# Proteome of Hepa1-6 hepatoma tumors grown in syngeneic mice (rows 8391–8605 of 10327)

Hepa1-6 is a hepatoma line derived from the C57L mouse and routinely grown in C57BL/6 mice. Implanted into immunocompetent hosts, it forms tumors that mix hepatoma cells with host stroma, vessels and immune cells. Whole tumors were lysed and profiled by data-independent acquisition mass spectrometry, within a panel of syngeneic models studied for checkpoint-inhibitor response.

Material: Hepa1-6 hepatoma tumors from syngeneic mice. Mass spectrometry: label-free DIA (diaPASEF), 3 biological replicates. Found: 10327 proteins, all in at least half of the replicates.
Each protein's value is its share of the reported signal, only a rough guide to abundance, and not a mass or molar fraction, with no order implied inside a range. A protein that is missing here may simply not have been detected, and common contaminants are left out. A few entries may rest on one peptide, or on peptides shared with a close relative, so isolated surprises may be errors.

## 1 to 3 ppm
- Abcd2
- Adarb1
- Adnp2
- Alg13
- Alox12
- Amdhd1
- Amy1
- Anapc11
- Ankrd39
- Apex2
- Appbp2
- Atf3
- Atp1b2
- Axin1
- B3galnt1
- B3galnt2
- B9d1
- Bard1
- Bcl2l2
- Bloc1s6
- Bnip3l
- Brwd3
- Casd1
- Ccdc69
- Ccn1
- Ccnt2
- Ccr5
- Cdc42se1
- Cdc45
- Cdk14
- Cdk5rap2
- Cdyl2
- Cenpn
- Cenpq
- Cep350
- Cep78
- Cers4
- Cfap410
- Chd5
- Clec1b
- Clmn
- Col6a4
- Col6a6
- Creb5
- D8Ertd738e
- Dapk1
- Dcaf11
- Dennd5a
- Dmbt1
- Dmxl2
- Dnmbp
- Dop1b
- Dstyk
- Dync2i2
- Edrf1
- Elof1
- Epc2
- F11
- Fam234b
- Fam43a
- Fan1
- Fbrs
- Fgd2
- Fgl1
- Fitm1
- Flywch1
- Fmc1
- Foxa1
- Fuom
- Gas2l1
- Gem
- Gimap1
- Glb1l
- Gon4l
- Gp5
- Gpsm2
- Grk5
- Hacl1
- Herc6
- Hilpda
- Hlcs
- Hmgn1
- Homer1
- Hyal1
- Hycc2
- Il4r
- Il6st
- Immp1l
- Ing2
- Ing3
- Ino80b
- Ipcef1
- Irag2
- Irf1
- Kansl1
- Kcnj8
- Kif21b
- Klhdc2
- Klhl26
- Klhl40
- Knl1
- Kremen1
- Kynu
- L3mbtl2
- Lpar6
- Lpin2
- Lrp2
- Lrrc42
- Lrrc58
- Lyplal1
- Map1a
- Map4k1
- Mat1a
- Matn2
- Med31
- Mocos
- Mppe1
- Mrs2
- Mst1r
- Mxi1
- Ndufaf8
- Neil1
- Nek4
- Npr2
- Nr1d1
- Nr1h2
- Ofd1
- Ogfod2
- Olfm4
- Oxld1
- Paqr5
- Pbx1
- Pced1b
- Pcnp
- Pcnx3
- Pde4a
- Pgm5
- Pick1
- Pknox1
- Pla2g6
- Pmm1
- Pold4
- Poli
- Ppp1r11
- Ppp1r14a
- Prkag2
- Prkch
- Prkrip1
- Q3U6N9 UPF0488 protein C8orf33 homolog
- Q80X32 UPF0461 protein C5orf24 homolog
- Q8R092 Protein C1orf43 homolog
- Q9CWU4 UPF0690 protein C1orf52 homolog
- Q9D2X8 Uncharacterized protein C8orf76 homolog
- Q9D9H8 Mitochondrial protein C2orf69 homolog
- Rangrf
- Rbm12b1
- Rbm18
- Rhbdd2
- Rhoh
- Rlim
- Rubcnl
- Rusc1
- Sac3d1
- Scmh1
- Sdhaf4
- Sema3c
- Sema4d
- Senp6
- Senp8
- Sesn2
- Setd5
- Slc20a1
- Slc25a36
- Slc25a37
- Slc2a6
- Slc35a5
- Slc38a9
- Slc66a2
- Slc8a1
- Spp2
- Stard13
- Stxbp4
- Supt20h
- Tbc1d14
- Tceal9
- Thbd
- Thumpd2
- Tmed8
- Tmem120b
- Tmem67
- Tnfaip1
- Traf3ip1
- Trim30a
- Trim44
- Ube3d
- Ubxn8
- Ulk1
- Ung
- Usp43
- Vasn
- Wdcp
- Wdr62
- Wwc2
- Xylb
- Zbtb43
- Zcchc4
- Zfp2
- Zfp26
- Zfp62
- Zfp809
- Zfp90
- Zik1
- Znf503
- Znf609
- Znf672